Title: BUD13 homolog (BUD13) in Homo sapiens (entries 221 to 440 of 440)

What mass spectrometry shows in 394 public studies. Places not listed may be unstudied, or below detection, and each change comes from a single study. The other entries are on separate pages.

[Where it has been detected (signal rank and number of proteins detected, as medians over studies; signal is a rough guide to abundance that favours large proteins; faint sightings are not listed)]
- prostate cancer organoids	rank 4600 of 7100 (1 study)
- colorectal tumor	rank 5500 of 10000 (1 study)
- colorectal cancer organoids	rank 4400 of 6200 (1 study)
- A549 cells	rank 4900 of 7900 (7 studies, 4100 to 5500)
- aortic endothelial cells	rank 5100 of 8600 (1 study)
- skin tumor	rank 4500 of 6500 (1 study)
- Calu-3 cells (Homo sapiens with Severe acute respiratory syndrome coronavirus 2)	rank 4800 of 7400 (3 studies, 4200 to 5000)
- MD55A3 cells	rank 4900 of 7700 (1 study)
- HFFF2 cells (Homo sapiens with Human betaherpesvirus 5)	rank 4600 of 6800 (1 study)
- GAMG cells	rank 4800 of 7400 (1 study)
- fibroblasts (Homo sapiens with Human betaherpesvirus 5)	rank 4700 of 6900 (1 study)
- HFFF-TERT fibroblasts (Homo sapiens with human cytomegalovirus)	rank 5000 of 7300 (1 study)
- cholangiocytes	rank 5100 of 7500 (1 study)
- cardiac endothelial cells	rank 5500 of 8400 (1 study)
- lung	rank 5900 of 9800 (2 studies, 5100 to 6700)
- HFFF-TERT fibroblasts (Homo sapiens with Human betaherpesvirus 5)	rank 5300 of 7800 (1 study)
- iPSC-derived astrocytes (Homo sapiens with JC polyomavirus)	rank 5300 of 7600 (1 study)
- liver endothelial cells	rank 5600 of 8400 (1 study)
- MEL202 R625G-DEG cells	rank 5500 of 7900 (1 study)
- lentoid bodies	rank 5800 of 8700 (1 study)
- blood outgrowth endothelial cells	rank 5700 of 8300 (1 study)
- MAST109 cells	rank 5900 of 8700 (1 study)
- KCNR cells	rank 6000 of 8700 (1 study)
- Mast97 cells	rank 6100 of 8700 (1 study)

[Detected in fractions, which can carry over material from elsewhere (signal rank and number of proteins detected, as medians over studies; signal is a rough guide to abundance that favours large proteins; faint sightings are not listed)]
- Huh7 cells, nucleus	rank 630 of 4200 (1 study)
- HEK293 cells, chromatin	rank 1300 of 4500 (1 study)
- HEK293T cells, microsomes	rank 1800 of 6400 (1 study)

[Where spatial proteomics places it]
- nucleus	U2OS cells, NCI-H1568 cells, NCI-H1975 cells, NCI-H2009 cells, NCI-H727 cells, Flp-In 293 cells, iNeurons, CFBE41o- cells
- high-density nucleosol, including ribosome	HCC827 cells, NCI-H322 cells, U251 cells

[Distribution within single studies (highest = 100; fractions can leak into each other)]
- HCC1187 cells 100, HCC1569 cells 78, HCC1937 cells 65, BT-549 cells 64, down to LCC2 cells 47
- embryoid bodies 100, induced pluripotent stem cells 89, foreskin fibroblasts 57
- A375 cells 100, RPMI-7951 cells 81, SK-MEL-1 cells 61, SH-4 cells 54, down to G-361 cells 40
- Jurkat cells 100, CAL-33 cells 44, HEK293T cells 43, SK-N-AS cells 32
- Jurkat cells 100, NCI-H1975 cells 68, BLM cells 67, K562 cells 62, down to SK-MEL-2 cells 30
- fractions of neural stem cells: nucleus 100, cytosol 37, whole 36
- fractions of HEK293T cells: microsomes 100, whole 47, REEP5-positive ER membrane vesicles 45
- fractions of HEK293T cells: microsomes 100, whole 45, SEC61b-positive ER membrane vesicles 40

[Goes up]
- human HT-29 colorectal adenocarcinoma cells; 50 µM mitragynine (24 h) vs DMSO vehicle: 1.6-fold (n=5)
- human induced pluripotent stem cells 201B7 vs human dermal fibroblasts HDF1388 in culture; iPSC 201B7 vs parental dermal fibroblasts: 3.8-fold (n=3)
- human K029A melanoma cells; chronic BRAF-inhibitor resistant vs parental, both DMSO-treated: 1.7-fold (n=3)
- early-stage non-small cell lung cancer tumours; large cell neuroendocrine carcinoma vs adenocarcinoma: 1.6-fold (n=10)

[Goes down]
- human 1BR3-hTERT immortalized fibroblasts; 6 Gy irradiation (48 h) vs untreated, in PBRM1 knockout cells: 1.4-fold (n=2)
- human 22Rv1 prostate cancer cells; PeS-9 (4 µM, 48 h) vs DMSO vehicle: 2.7-fold (n=3)
- human cerebral organoids derived from stem cells; day 70 vs day 0 of differentiation: 1.4-fold (n=4)
- human cerebral organoids derived from stem cells; day 120 vs day 0 of differentiation: 1.5-fold (n=4)
- 10-week cortical organoids differentiated from human induced pluripotent stem cells vs human induced pluripotent stem cells (UCLiOO017-A-1 line); cortical organoids (IDMA medium) vs undifferentiated iPSCs: 8-fold (n=3)
- human DLD-1 colorectal cancer cells; WEHI-092 (10 µM, 6 h) vs DMSO: 1.8-fold (n=5)
- human DLD-1 colorectal adenocarcinoma cells; WEHI-092 (6 h) vs DMSO: 1.8-fold (n=5)
- human HEK293T cells; MG132 vs DMSO in complete medium: 1.6-fold (n=4)
- human HEK293T cells; MG132 vs DMSO in cysteine-free medium: 1.7-fold (n=4)
- CD34-positive hematopoietic stem cells from mobilized peripheral blood of healthy donors, expanded in vitro; 14 days on 2D polystyrene vs day 0: 1.9-fold (n=4)
- CD34-positive hematopoietic stem cells from mobilized peripheral blood of healthy donors, expanded in vitro; 14 days on 3D PDMS scaffolds vs day 0: 2-fold (n=4)
- human HL-60 acute myeloid leukemia cells; venetoclax-azacitidine resistant subline vs parental: 2.1-fold (n=4)
- NP-40-soluble fraction of human IMR90 lung fibroblasts; replicative senescent vs proliferative, both ATP-supplemented: 2.1-fold (n=4)
- proliferative early-passage human IMR90 lung fibroblasts; Inflachromene (5 days) vs untreated: 2-fold (n=3)
- proliferative early-passage human IMR90 lung fibroblasts; serum starvation (0.01% FBS, 1 day) vs complete medium: 1.5-fold (n=3)
- human IMR90 lung fibroblasts; replicative senescence vs proliferative cells: 1.5-fold (n=4)
- H9 human embryonic stem cells differentiating into induced neurons by NGN2 induction; day 1 vs day 0 of neuronal differentiation: 1.6-fold (n=2)
- H9 human embryonic stem cells differentiating into induced neurons by NGN2 induction; day 2 vs day 0 of neuronal differentiation: 2.1-fold (n=2)
- H9 human embryonic stem cells differentiating into induced neurons by NGN2 induction; day 4 vs day 0 of neuronal differentiation: 1.9-fold (n=2)
- H9 human embryonic stem cells differentiating into induced neurons by NGN2 induction; day 6 vs day 0 of neuronal differentiation: 1.6-fold (n=2); this study has 3 more such comparisons
- human iPSC-derived cells carrying doxycycline-inducible NGN2, cultured feeder-free; day 7 of neuronal induction vs undifferentiated iPSCs: 3-fold (n=3)
- human iPSC-derived cells carrying doxycycline-inducible NGN2, cultured feeder-free; day 14 of neuronal induction vs undifferentiated iPSCs: 2.6-fold (n=3)
- human iPSC-derived endothelial cells vs human induced pluripotent stem cells; iPSC-derived endothelial cells (day 21) vs undifferentiated iPSCs: 6-fold (n=3)
- human Ff-I01 iPSCs differentiated into hepatocyte-like cells in 2D culture; day 21 of differentiation vs day 0 iPSCs: 1.5-fold (n=3)
- human LM3 hepatocellular carcinoma cells; MALAT1 knockdown vs negative control: quantified only in control (n=3)
- human LNCaP prostate cancer cells vs human RWPE-1 benign prostate epithelial cells; LNCaP prostate cancer cells vs benign RWPE-1 cells, both in MEM: 1.7-fold (n=3)
- human LUHMES cells differentiated towards neurons in culture; day 15 of differentiation vs day 0, wild type: 1.7-fold (n=3)
- human MCF7 breast cancer cells; long-term estrogen-deprived (LTED) vs parental, both serum-starved and unstimulated: 1.9-fold (n=3)
- human MDA-MB-231 breast cancer cells; palbociclib (7 days) vs DMSO, in serum-containing medium: 2.5-fold (n=2)
- human MDA-MB-231 breast cancer cells; palbociclib (7 days) vs DMSO, serum-free medium for the last 24 h: 2.3-fold (n=3)
- human NCI-H510 small cell lung cancer cells with doxycycline-inducible ONECUT2; ONECUT2 induction with doxycycline vs uninduced: 2.2-fold (n=4)
- human ReNcell neural stem cells differentiated into neurons; day 8 vs day 0 of neuronal induction, 2D culture: 1.8-fold (n=2)
- human ReNcell neural stem cells differentiated into neurons; day 18 vs day 0 of neuronal induction, 2D culture: 2.1-fold (n=2)
- human ReNcell neural stem cells differentiated into neurons; day 3 vs day 0 of neuronal induction, 3D culture: 1.6-fold (n=2)
- human ReNcell neural stem cells differentiated into neurons; day 8 vs day 0 of neuronal induction, 3D culture: 1.9-fold (n=2)
- human ReNcell neural stem cells differentiated into neurons; day 18 vs day 0 of neuronal induction, 3D culture: 2.7-fold (n=2)
- human SH-SY5Y neuroblastoma cells; FT671 vs DMSO, undifferentiated: 1.7-fold (n=3)
- human SH-SY5Y neuroblastoma cells; differentiation for 10 days vs undifferentiated, wild type: 1.6-fold (n=3)

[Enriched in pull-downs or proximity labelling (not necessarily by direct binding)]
- streptavidin pull-downs of biotinylated proteins from human A549 cells expressing BRD9-TurboID vs streptavidin pull-downs of biotinylated proteins from human A549 cells expressing mCherry-TurboID; BRD9-TurboID vs mCherry-TurboID control: 2.7-fold (n=3)
- anti-FLAG pull-downs from human DU145 cells; SpCas9-Flag pull-down vs negative control pull-down: quantified only in SpCas9-Flag (n=3)
- streptavidin BioID pull-downs from human HEK293 T-REx Flp-In cells; BirA*-ALKBH5 pull-down vs BirA* alone: 4-fold (n=3)
- tagged-bait pull-downs from human Flp-In T-REx 293 cells; ADAR1 p110 wild-type bait vs GFP control bait, no interferon: quantified only in p110 WT untreated (n=3)
- tagged-bait pull-downs from human Flp-In T-REx 293 cells; ADAR1 p150 wild-type bait vs GFP control bait, no interferon: quantified only in p150 WT untreated (n=2)
- tagged-bait pull-downs from human Flp-In T-REx 293 cells; ADAR1 p110 wild-type bait vs GFP control bait, interferon treated: quantified only in p110 WT IFN (n=3)
- tagged-bait pull-downs from human Flp-In T-REx 293 cells; ADAR1 p150 wild-type bait vs GFP control bait, interferon treated: quantified only in p150 WT IFN (n=3)
- proximity-labelled proteins in human Flp-In T-REx 293 UPF3B knockout cells; TurboID-UPF3B wild type vs TurboID control: 4-fold (n=3)
- streptavidin pull-downs of biotinylated proteins from human HEK293 Flp-In T-REx cells expressing FLAG-TurboID constructs; full-length RNPS1-TurboID vs NLS-TurboID control: 3.6-fold (n=4)
- streptavidin pull-downs of biotinylated proteins from human HEK293 Flp-In T-REx cells expressing FLAG-TurboID constructs; RNPS1 C-terminal deletion-TurboID vs NLS-TurboID control: 3.3-fold (n=4)
- streptavidin pull-downs of biotinylated proteins from human HEK293 Flp-In T-REx cells expressing FLAG-TurboID constructs; RNPS1 RRM-TurboID vs NLS-TurboID control: 2.5-fold (n=4)
- streptavidin pull-downs of biotinylated proteins from human HEK293 Flp-In T-REx cells expressing Myc-UltraID constructs; full-length RNPS1-UltraID vs NLS-UltraID control: quantified only in RNPS1 full-length (n=4)
- human 293T cells; organic solvent extraction followed by Ti4+-IMAC capture vs total cell lysate: 37-fold (n=3)
- human 293T cells; organic solvent extraction of cross-linked nucleic acid-protein complexes vs total cell lysate: 7.2-fold (n=3)
- BioID streptavidin pull-downs from human HEK293T cells; TRMT112-BirA* pull-down vs eGFP-BirA*: quantified only in TRMT112 WT (n=5)
- streptavidin pull-downs of biotinylated proteins from human Jurkat T cells; Kv1.3-TurboID fusion pull-down vs non-TurboID control pull-down: quantified only in Kv1.3-TurboID (n=3)
- RIME pull-downs from human LNCaP prostate cancer cells; ARNTL pull-down vs IgG, cells treated with enzalutamide for 48 h: quantified only in ARNTL enzalutamide (n=4)
- anti-GFP pull-downs from human MDA-MB-231 cells expressing SRSF7-GFP vs anti-GFP pull-downs from human MDA-MB-231 cells expressing GFP; SRSF7-GFP pull-down vs GFP alone, both with DMSO-free untreated cells: 11-fold (n=4)
- streptavidin pull-downs of biotinylated proteins from human MRC-5/hTERT lung fibroblasts expressing TurboID fusions; IRF9-TurboID vs TurboID-GFP, both with IFN-α2 for 20 min: 3.7-fold (n=3)
- streptavidin pull-downs of biotinylated proteins from human MRC-5/hTERT lung fibroblasts expressing TurboID fusions; IRF9-TurboID vs TurboID-GFP, both with IFN-α2 for 120 min: 5.4-fold (n=3)
- anti-EVI1 immunoprecipitates from nuclear lysates of human MUTZ3 cells vs IgG control immunoprecipitates from nuclear lysates of human MUTZ3 cells; EVI1 IP vs IgG IP, in 4x PLDLS cells: quantified only in EVI1 IP PLDLS (n=3)
- RIME pull-downs from human OCI-Ly7 lymphoma cells; anti-PCGF6 pull-down vs rabbit IgG, DMSO-treated cells: quantified only in PCGF6 DMSO (n=4)
- streptavidin pull-downs from human RPMI8226 cells expressing TurboID-CSN5; TurboID-CSN5 with biotin vs without biotin: 2.2-fold (n=3)
- streptavidin pull-downs from human embryonic stem cell-derived ventricular cardiomyocytes; ZNF436-TurboID pull-down vs GFP control pull-down, both with biotin: 2.2-fold (n=2)

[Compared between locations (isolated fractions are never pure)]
- Homo sapiens; blood outgrowth endothelial cells vs umbilical vein endothelial cells, both untreated: 1.7-fold lower (n=3)
- Homo sapiens; cancer-associated fibroblasts vs cancer cell lines: 2.1-fold lower (n=3)
- Homo sapiens CD4+ T cells; nucleus vs cytosol, resting cells: 8.9-fold higher (n=3)
- Homo sapiens; fibroblasts vs iPSCs: 1.6-fold lower (n=3)
- Homo sapiens; foreskin fibroblasts vs H9 embryonic stem cells: 1.3-fold lower (n=3)
- Homo sapiens; foreskin fibroblasts vs HS980 embryonic stem cells: 1.4-fold higher (n=3)
- Homo sapiens HEK293F cells; nuclear fraction vs cytoplasmic fraction: quantified only in nucleus input (n=4)
- human HEK293T cells expressing cleavable epitope-tagged REEP5; microsomes vs cell lysate: 2-fold higher (n=3)
- human HEK293T cells expressing cleavable epitope-tagged SEC61b; microsomes vs cell lysate: 2.1-fold higher (n=3)
- Homo sapiens; HepG2 cells vs PH5CH hepatocytes: 1.5-fold higher (n=3)
- human neural stem cells; nucleus vs whole cell input: 2.6-fold higher (n=4)
- human neural stem cells; nucleus vs cytosol: 2.6-fold higher (n=4)

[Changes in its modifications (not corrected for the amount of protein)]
- S126 phosphorylation (Q9BRD0): human RPE-1 retinal pigment epithelial cells; DYRK1A(WT)-SFB overexpression vs parental: 1.5-fold lower (n=4)
- S126 phosphorylation (Q9BRD0): human RPE-1 retinal pigment epithelial cells; kinase-dead DYRK1A(K188R)-SFB vs wild-type DYRK1A-SFB overexpression: 1.5-fold higher (n=4)
- S127 phosphorylation (Q9BRD0): human NCI-H358 lung cancer cells; MRTX1257 (24 h) vs DMSO: 2.3-fold lower (n=4)
- S127 phosphorylation (Q9BRD0): human Jurkat T cells; activation for 6 h vs unstimulated: 1.7-fold lower (n=3)
- S127 phosphorylation (Q9BRD0): human RPE-1 retinal pigment epithelial cells; DYRK1A(WT)-SFB overexpression vs parental: 1.6-fold lower (n=4)
- S127 phosphorylation (Q9BRD0): human RPE-1 retinal pigment epithelial cells; kinase-dead DYRK1A(K188R)-SFB vs wild-type DYRK1A-SFB overexpression: 1.6-fold higher (n=4)
- S139 phosphorylation (Q9BRD0): human RPE-1 retinal pigment epithelial cells; DYRK1A(WT)-SFB overexpression vs parental: 1.5-fold lower (n=4)
- S139 phosphorylation (Q9BRD0): human RPE-1 retinal pigment epithelial cells; kinase-dead DYRK1A(K188R)-SFB vs wild-type DYRK1A-SFB overexpression: 1.4-fold higher (n=4)
- S139 phosphorylation (Q9BRD0): human SW-480 colorectal adenocarcinoma cells; LB-100 (4 µM, 12 h) vs untreated: 1.9-fold lower (n=4)
- S151 phosphorylation (Q9BRD0): human SW837 colorectal cancer cells; MRTX1257 (72 h) vs DMSO: 1.6-fold higher (n=4)
- S163 phosphorylation (Q9BRD0): human RPE1 epithelial cells; DYRK1B-SFB overexpression (doxycycline, 36 h) vs DYRK1B control line: 1.5-fold lower (n=2)
- S163 phosphorylation (Q9BRD0): human RPE-1 retinal pigment epithelial cells; DYRK1A(WT)-SFB overexpression vs parental: 1.3-fold lower (n=4)
- S163 phosphorylation (Q9BRD0): differentiated human SGBS adipocytes at day 12 vs human SGBS preadipocytes; differentiated adipocytes (solvent) vs preadipocytes: 3.5-fold lower (n=4)
- S163 phosphorylation (Q9BRD0): human SW-480 colorectal adenocarcinoma cells; LB-100 (4 µM, 12 h) vs untreated: 1.7-fold lower (n=4)
- S172 phosphorylation (Q9BRD0): human foreskin fibroblast HFF-1 cells; monkeypox virus infection (24 h) vs mock: quantified only in MPXV 24 h (n=5)
- S172 phosphorylation (Q9BRD0): human OVCAR5 ovarian cancer cells; cisplatin for 24 h vs untreated, V5-CT45 cells: 2.6-fold higher (n=4)
- S172 phosphorylation (Q9BRD0): human retinal pigment epithelial cells; okadaic acid vs untreated: 1.3-fold lower (n=3)
- S175 phosphorylation (Q9BRD0): human retinal pigment epithelial cells; okadaic acid vs untreated: 1.5-fold lower (n=3)
- S175 phosphorylation (Q9BRD0): human SW837 colorectal cancer cells; MRTX1257 (24 h) vs DMSO: 1.4-fold higher (n=4)
- S175 phosphorylation (Q9BRD0): human SW837 colorectal cancer cells; MRTX1257 (72 h) vs DMSO: 1.7-fold higher (n=4)
- S188 phosphorylation (Q9BRD0): human SW837 colorectal cancer cells; MRTX1257 (24 h) vs DMSO: 1.7-fold higher (n=4)
- S188 phosphorylation (Q9BRD0): human SW837 colorectal cancer cells; MRTX1257 (72 h) vs DMSO: 2.2-fold higher (n=4)
- S197 phosphorylation (Q9BRD0): human OVCAR5 ovarian cancer cells; cisplatin for 24 h vs untreated, V5 control cells: 1.9-fold higher (n=4)
- S197 phosphorylation (Q9BRD0): human OVCAR5 ovarian cancer cells; cisplatin for 24 h vs untreated, V5-CT45 cells: 2.9-fold higher (n=4)
- S197 phosphorylation (Q9BRD0): differentiated human SGBS adipocytes at day 12; 2 µM rosiglitazone vs solvent control: 5-fold lower (n=4)
- S197 phosphorylation (Q9BRD0): human SW-480 colorectal adenocarcinoma cells; LB-100 (4 µM, 12 h) vs untreated: 2-fold lower (n=4)
- S197 phosphorylation (Q9BRD0): human SW837 colorectal cancer cells; MRTX1257 (24 h) vs DMSO: 1.5-fold higher (n=4)
- S197 phosphorylation (Q9BRD0): human SW837 colorectal cancer cells; MRTX1257 (72 h) vs DMSO: 1.8-fold higher (n=4)
- S197 and/or S201 phosphorylation (Q9BRD0): human Jurkat T cells; activation for 6 h vs unstimulated: 2-fold higher (n=3)
- S197 and/or S201 phosphorylation (Q9BRD0): human retinal pigment epithelial cells; okadaic acid vs untreated: 1.4-fold lower (n=3)
- S197 and/or S201 phosphorylation (Q9BRD0): human RPE-1 retinal pigment epithelial cells; DYRK1A(WT)-SFB overexpression vs parental: 1.3-fold lower (n=4)
- S201 phosphorylation (Q9BRD0): human OVCAR5 ovarian cancer cells; cisplatin for 24 h vs untreated, V5 control cells: 2-fold higher (n=4)
- S201 phosphorylation (Q9BRD0): human OVCAR5 ovarian cancer cells; cisplatin for 24 h vs untreated, V5-CT45 cells: 2.8-fold higher (n=4)
- S201 phosphorylation (Q9BRD0): human SW-480 colorectal adenocarcinoma cells; LB-100 (4 µM, 12 h) vs untreated: 2.2-fold lower (n=4)
- S201 phosphorylation (Q9BRD0): human SW837 colorectal cancer cells; MRTX1257 (72 h) vs DMSO: 1.6-fold higher (n=4)
- S201 and/or S214 phosphorylation (Q9BRD0): differentiated human SGBS adipocytes at day 12; 2 µM rosiglitazone vs solvent control: 2.6-fold lower (n=4)
- S210 and/or S211 phosphorylation (Q9BRD0): differentiated human SGBS adipocytes at day 12; 2 µM rosiglitazone vs solvent control: 4.5-fold lower (n=4)
- S214 phosphorylation (Q9BRD0): human MIA PaCa-2 pancreatic cancer cells; MRTX1257 (24 h) vs DMSO: 1.5-fold lower (n=4)
- S214 phosphorylation (Q9BRD0): human pluripotent stem cells differentiating into cerebral organoids; 8 days vs 0 min of differentiation: 1.4-fold higher (n=4)
- S222 and/or S226 phosphorylation (Q9BRD0): human RPE1 epithelial cells; DYRK1B-SFB overexpression (doxycycline, 36 h) vs DYRK1B control line: 1.9-fold lower (n=2)
- S235 phosphorylation (Q9BRD0): human NCI-H358 lung cancer cells; MRTX1257 (72 h) vs DMSO: 1.5-fold lower (n=4)
- S235 phosphorylation (Q9BRD0): human OVCAR5 ovarian cancer cells; cisplatin for 24 h vs untreated, V5-CT45 cells: 1.8-fold higher (n=4)
- S235 phosphorylation (Q9BRD0): human SW837 colorectal cancer cells; MRTX1257 (24 h) vs DMSO: 1.4-fold higher (n=4)
- S235 and/or S240 phosphorylation (Q9BRD0): human retinal pigment epithelial cells; USP7 inhibitor (4 h) vs untreated: 1.4-fold lower (n=2)
- S240 phosphorylation (Q9BRD0): human NCI-H358 lung cancer cells; MRTX1257 (24 h) vs DMSO: 1.3-fold higher (n=4)
- S240 phosphorylation (Q9BRD0): human OVCAR5 ovarian cancer cells; cisplatin for 24 h vs untreated, V5-CT45 cells: 2.7-fold higher (n=4)
- S240 phosphorylation (Q9BRD0): human SW-480 colorectal adenocarcinoma cells; LB-100 (4 µM, 12 h) vs untreated: 3.3-fold lower (n=4)
- S248 phosphorylation (Q9BRD0): human RPE1 epithelial cells; DYRK1B-SFB overexpression (doxycycline, 36 h) vs DYRK1B control line: 1.6-fold lower (n=2)
- S248 phosphorylation (Q9BRD0): human RPE-1 retinal pigment epithelial cells; DYRK1A(WT)-SFB overexpression vs parental: 1.5-fold lower (n=4)
- S248 phosphorylation (Q9BRD0): human RPE-1 retinal pigment epithelial cells; kinase-dead DYRK1A(K188R)-SFB vs wild-type DYRK1A-SFB overexpression: 1.6-fold higher (n=4)
- S248 phosphorylation (Q9BRD0): human SW-480 colorectal adenocarcinoma cells; LB-100 (4 µM, 12 h) vs untreated: 1.8-fold lower (n=4)
- S259 phosphorylation (Q9BRD0): human HaCaT cells; 10% serum (10 min) vs untreated: 52-fold higher (n=4)
- S271 phosphorylation (Q9BRD0): human OVCAR5 ovarian cancer cells; cisplatin for 24 h vs untreated, V5-CT45 cells: 1.6-fold lower (n=4)
- S271 phosphorylation (Q9BRD0): human retinal pigment epithelial cells; okadaic acid vs untreated: 2-fold higher (n=3)
- S28 phosphorylation (Q9BRD0): human pluripotent stem cells differentiating into cerebral organoids; 4 days vs 0 min of differentiation: 1.4-fold higher (n=4)
- S28 phosphorylation (Q9BRD0): human pluripotent stem cells differentiating into cerebral organoids; 8 days vs 0 min of differentiation: 1.5-fold higher (n=4)
- S325 phosphorylation (Q9BRD0): human OVCAR5 ovarian cancer cells; cisplatin for 24 h vs untreated, V5 control cells: 2-fold lower (n=4)
- S325 phosphorylation (Q9BRD0): human OVCAR5 ovarian cancer cells; cisplatin for 24 h vs untreated, V5-CT45 cells: 2.3-fold lower (n=4)
- S325 phosphorylation (Q9BRD0): human retinal pigment epithelial cells; USP7 inhibitor (4 h) vs untreated: 1.3-fold lower (n=2)
- S325 phosphorylation (Q9BRD0): human RPE1 epithelial cells; DYRK1B-SFB overexpression (doxycycline, 36 h) vs DYRK1B control line: 1.3-fold lower (n=2)
- S325 phosphorylation (Q9BRD0): differentiated human SGBS adipocytes at day 12; 2 µM rosiglitazone vs solvent control: 2.5-fold higher (n=4)
- S325 phosphorylation (Q9BRD0): differentiated human SGBS adipocytes at day 12 vs human SGBS preadipocytes; differentiated adipocytes (solvent) vs preadipocytes: 4.9-fold lower (n=4)
- S325 phosphorylation (Q9BRD0): CMAS knockout THP-1 macrophages stimulated with LPS; lipid-tethered Siglec-9 glycopolypeptide vs vehicle, both with LPS for 5 min: 1.4-fold higher (n=3)
- S354 phosphorylation (Q9BRD0): human OVCAR5 ovarian cancer cells; cisplatin for 24 h vs untreated, V5-CT45 cells: 2-fold higher (n=4)
- S354 phosphorylation (Q9BRD0): human retinal pigment epithelial cells; USP7 inhibitor (2 h) vs untreated: 1.7-fold lower (n=3)
- S354 phosphorylation (Q9BRD0): human retinal pigment epithelial cells; USP7 inhibitor (4 h) vs untreated: 1.7-fold lower (n=2)
- S354 phosphorylation (Q9BRD0): human SW837 colorectal cancer cells; MRTX1257 (24 h) vs DMSO: 1.3-fold higher (n=4)
- S354 phosphorylation (Q9BRD0): human SW837 colorectal cancer cells; MRTX1257 (72 h) vs DMSO: 1.3-fold higher (n=4)
- S357 phosphorylation (Q9BRD0): human OVCAR5 ovarian cancer cells; cisplatin for 24 h vs untreated, V5-CT45 cells: 6.1-fold higher (n=4)
- S358 phosphorylation (Q9BRD0): human retinal pigment epithelial cells; USP7 inhibitor (2 h) vs untreated: 1.6-fold lower (n=3)
- S358 phosphorylation (Q9BRD0): human retinal pigment epithelial cells; USP7 inhibitor (4 h) vs untreated: 1.6-fold lower (n=2)
- S358 phosphorylation (Q9BRD0): human retinal pigment epithelial cells; okadaic acid vs untreated: 1.5-fold lower (n=3)
- S358 phosphorylation (Q9BRD0): human RPE1 epithelial cells; DYRK1B-SFB overexpression (doxycycline, 36 h) vs DYRK1B control line: 1.5-fold lower (n=2)
- S364 phosphorylation (Q9BRD0): human SW837 colorectal cancer cells; MRTX1257 (72 h) vs DMSO: 3.1-fold higher (n=4)
- S391 phosphorylation (Q9BRD0): human HaCaT cells; 10% serum (10 min) vs untreated: 4-fold lower (n=4)
- S391 phosphorylation (Q9BRD0): human MIA PaCa-2 pancreatic cancer cells; MRTX1257 (24 h) vs DMSO: 1.7-fold higher (n=4)
- S391 phosphorylation (Q9BRD0): human SW837 colorectal cancer cells; MRTX1257 (72 h) vs DMSO: 1.8-fold higher (n=4)
- S407 phosphorylation (Q9BRD0): human HaCaT cells; 10% serum (10 min) vs untreated: 2.4-fold lower (n=4)
- S424 phosphorylation (Q9BRD0): human PANC-1 pancreatic carcinoma cells; vvDD-IL2 vaccinia virus infection vs mock: 2.2-fold lower (n=4)
- T123 phosphorylation (Q9BRD0): human Jurkat T cells; activation for 6 h vs unstimulated: 1.9-fold lower (n=3)
- T123 phosphorylation (Q9BRD0): human RPE-1 retinal pigment epithelial cells; DYRK1A(WT)-SFB overexpression vs parental: 1.5-fold lower (n=4)
- T123 phosphorylation (Q9BRD0): human RPE-1 retinal pigment epithelial cells; kinase-dead DYRK1A(K188R)-SFB vs wild-type DYRK1A-SFB overexpression: 1.6-fold higher (n=4)
- T123 phosphorylation (Q9BRD0): human SW837 colorectal cancer cells; MRTX1257 (24 h) vs DMSO: 1.8-fold higher (n=4)
- T123 phosphorylation (Q9BRD0): human SW837 colorectal cancer cells; MRTX1257 (72 h) vs DMSO: 2.1-fold higher (n=4)
- T123 and/or S126 phosphorylation (Q9BRD0): human foreskin fibroblast HFF-1 cells; monkeypox virus infection (12 h) vs mock: 3.8-fold higher (n=5)
- T135 phosphorylation (Q9BRD0): human NCI-H358 lung cancer cells; MRTX1257 (24 h) vs DMSO: 2.1-fold higher (n=4)
- T135 phosphorylation (Q9BRD0): human MIA PaCa-2 pancreatic cancer cells; MRTX1257 (24 h) vs DMSO: 1.4-fold higher (n=4)
- T135 phosphorylation (Q9BRD0): human RPE-1 retinal pigment epithelial cells; DYRK1A(WT)-SFB overexpression vs parental: 1.5-fold lower (n=4)
- T135 phosphorylation (Q9BRD0): human RPE-1 retinal pigment epithelial cells; kinase-dead DYRK1A(K188R)-SFB vs wild-type DYRK1A-SFB overexpression: 1.3-fold higher (n=4)
- T135 phosphorylation (Q9BRD0): human skin-derived mast cells cultured from skin; SCF (8 min) vs untreated: 1.6-fold lower (n=3)
- T135 phosphorylation (Q9BRD0): human skin-derived mast cells cultured from foreskin tissue; SCF (8 min) vs untreated: 1.6-fold lower (n=3)
- T135 phosphorylation (Q9BRD0): human pluripotent stem cells differentiating into cerebral organoids; 4 days vs 0 min of differentiation: 1.4-fold higher (n=4)
- T135 phosphorylation (Q9BRD0): human pluripotent stem cells differentiating into cerebral organoids; 8 days vs 0 min of differentiation: 1.4-fold higher (n=4)
- T135 phosphorylation (Q9BRD0): human SW-480 colorectal adenocarcinoma cells; LB-100 (4 µM, 12 h) vs untreated: 2-fold lower (n=4)
- T135 phosphorylation (Q9BRD0): human SW837 colorectal cancer cells; MRTX1257 (24 h) vs DMSO: 2-fold higher (n=4)
- T135 phosphorylation (Q9BRD0): human SW837 colorectal cancer cells; MRTX1257 (72 h) vs DMSO: 1.8-fold higher (n=4)
- T147 phosphorylation (Q9BRD0): human NCI-H358 lung cancer cells; MRTX1257 (24 h) vs DMSO: 1.8-fold higher (n=4)
- T147 phosphorylation (Q9BRD0): human pluripotent stem cells differentiating into cerebral organoids; 8 days vs 0 min of differentiation: 1.4-fold higher (n=4)
- T147 phosphorylation (Q9BRD0): human SW837 colorectal cancer cells; MRTX1257 (24 h) vs DMSO: 1.9-fold higher (n=4)
- T147 phosphorylation (Q9BRD0): human SW837 colorectal cancer cells; MRTX1257 (72 h) vs DMSO: 2.4-fold higher (n=4)
- T159 phosphorylation (Q9BRD0): human NCI-H358 lung cancer cells; MRTX1257 (24 h) vs DMSO: 1.6-fold higher (n=4)
- T159 phosphorylation (Q9BRD0): differentiated human SGBS adipocytes at day 12 vs human SGBS preadipocytes; differentiated adipocytes (solvent) vs preadipocytes: 2.5-fold lower (n=4)
- T159 phosphorylation (Q9BRD0): human SW-480 colorectal adenocarcinoma cells; LB-100 (4 µM, 12 h) vs untreated: 1.7-fold lower (n=4)
- T159 phosphorylation (Q9BRD0): human SW837 colorectal cancer cells; MRTX1257 (24 h) vs DMSO: 1.4-fold higher (n=4)
- T174 phosphorylation (Q9BRD0): human retinal pigment epithelial cells; okadaic acid vs untreated: 1.4-fold lower (n=3)